Title: Saccharomyces cerevisiae VID27 (Vacuolar import and degradation protein 27) [P40157]

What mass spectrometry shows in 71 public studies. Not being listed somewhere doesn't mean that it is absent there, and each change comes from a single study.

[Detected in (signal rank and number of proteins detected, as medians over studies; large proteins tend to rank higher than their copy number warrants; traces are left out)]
  cultured cells  no. 1300 of 3500 (59 studies, middle half 1000 to 1500)
  colonies  no. 1700 of 2500 (1 study)

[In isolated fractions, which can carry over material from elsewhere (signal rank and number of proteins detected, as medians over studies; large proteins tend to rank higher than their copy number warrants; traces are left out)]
  cultured cells, chromatin  no. 320 of 4300 (2 studies, 270 to 360)
  cultured cells, nucleus  no. 350 of 3400 (1 study)
  cultured cells, ER membranes, Rtn1 immunoisolation  no. 410 of 1600 (1 study)
  cultured cells, crude membranes  no. 590 of 3500 (1 study)
  cultured cells, carbonate-washed membranes  no. 640 of 2900 (1 study)
  cultured cells, insoluble fraction  no. 830 of 3300 (1 study)

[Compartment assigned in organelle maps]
  cytosol  yeast cells

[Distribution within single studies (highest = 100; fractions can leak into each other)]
  fractions of cultured cells: ER membranes, Rtn1 immunoisolation 100, crude membranes 41, carbonate-washed membranes 39, whole 38

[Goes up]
  42 °C for 30 min vs 25 °C, control strain, in Saccharomyces cerevisiae anchor-away strain cells: 2.3× (n=3)
  42 °C for 30 min vs 25 °C, Hsf1-depleted Msn2/4-deleted cells, in Saccharomyces cerevisiae anchor-away strain cells: 2.4× (n=3)

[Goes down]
  46 °C for 10 min vs 25 °C, in soluble fraction of Saccharomyces cerevisiae cultures: 9.3× (n=3)
  46 °C for 30 min vs 25 °C, in soluble fraction of Saccharomyces cerevisiae cultures: quantified only in 25 °C (n=3)
  Zeocin vs untreated, in wild-type cells, in chromatin fraction of alpha-factor G1-arrested Saccharomyces cerevisiae cells: 2.1× (n=3)
  37 °C vs 23 °C in wild type, in mitochondria isolated from Saccharomyces cerevisiae YPH499 cells: 1.8× (n=4)

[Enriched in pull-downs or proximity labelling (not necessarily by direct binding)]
  wild-type uS5-FTP pull-down vs FTP alone, in FTP affinity purifications from Saccharomyces cerevisiae cells: quantified only in uS5 wild type (n=4)
  Mcm4-GFP pull-down vs untagged control, both untreated, in GFP-trap pull-downs from Saccharomyces cerevisiae W303 cells: 3.6× (n=4)
  Mcm4-GFP pull-down vs untagged control, both with MMS, in GFP-trap pull-downs from Saccharomyces cerevisiae W303 cells: 3.3× (n=3)
  Phb2-FLAG pull-down vs untagged wild-type control, LDS elution, in anti-FLAG pull-downs from lysed mitochondria of Saccharomyces cerevisiae: quantified only in Phb2-FLAG (n=3)

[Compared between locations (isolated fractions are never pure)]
  Elo3-isolated ER membranes vs whole cell lysate, in Saccharomyces cerevisiae cells expressing Elo3 bait grown in SCD complete medium: 1.8× higher (n=3)
  Rtn1-isolated ER membranes vs whole cell lysate, in Saccharomyces cerevisiae cells expressing Rtn1 bait grown in SCD complete medium: 1.8× higher (n=3)

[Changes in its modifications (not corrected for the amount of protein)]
  S170 phosphorylation (P40157): rapamycin for 1 h vs untreated, in npr1 deletion cells, in Saccharomyces cerevisiae cells grown in synthetic dextrose complete medium: 1.7× higher (n=3)
  S170 phosphorylation (P40157): 8 days of starvation vs exponential growth, both untreated, in Saccharomyces cerevisiae cells grown in SD medium: 90× higher (n=3)
  S170 phosphorylation (P40157): heat shock vs exponential growth, both untreated, in Saccharomyces cerevisiae cells grown in SD medium: 18× higher (n=3)
  S170 phosphorylation (P40157): starvation vs exponential growth, in Saccharomyces cerevisiae BY4741 cells: 28× higher (n=2)
  S195 phosphorylation (P40157): nitrogen starvation vs exponential growth, wild type, in Saccharomyces cerevisiae wild-type cells grown in synthetic dextrose complete medium: 1.5× lower (n=6)
  S195 phosphorylation (P40157): starvation vs exponential growth, in Saccharomyces cerevisiae BY4741 cells: 9.8× lower (n=2)
  S207 phosphorylation (P40157): heat shock vs exponential growth, both untreated, in Saccharomyces cerevisiae cells grown in SD medium: 2.3× higher (n=3)
  S207 phosphorylation (P40157): starvation vs exponential growth, in Saccharomyces cerevisiae BY4741 cells: 10× lower (n=2)
  S222 phosphorylation (P40157): starvation vs exponential growth, in Saccharomyces cerevisiae BY4741 cells: 1.7× higher (n=2)
  S358 phosphorylation (P40157): rapamycin for 1 h vs untreated, in npr1 deletion cells, in Saccharomyces cerevisiae cells grown in synthetic dextrose complete medium: 1.8× lower (n=3)
  S421 phosphorylation (P40157): 8 days of starvation vs exponential growth, both untreated, in Saccharomyces cerevisiae cells grown in SD medium: quantified only in day 8 untreated (n=3)
  S67 phosphorylation (P40157): starvation vs exponential growth, in Saccharomyces cerevisiae BY4741 cells: 9.5× higher (n=2)
  S762 phosphorylation (P40157): starvation vs exponential growth, in Saccharomyces cerevisiae BY4741 cells: 15× higher (n=2)
  T220 phosphorylation (P40157): starvation vs exponential growth, in Saccharomyces cerevisiae BY4741 cells: 15× higher (n=2)
  T220 and/or S222 phosphorylation (P40157): 8 days of starvation vs exponential growth, both untreated, in Saccharomyces cerevisiae cells grown in SD medium: quantified only in day 8 untreated (n=3)
  T71 phosphorylation (P40157): starvation vs exponential growth, in Saccharomyces cerevisiae BY4741 cells: 5.2× higher (n=2)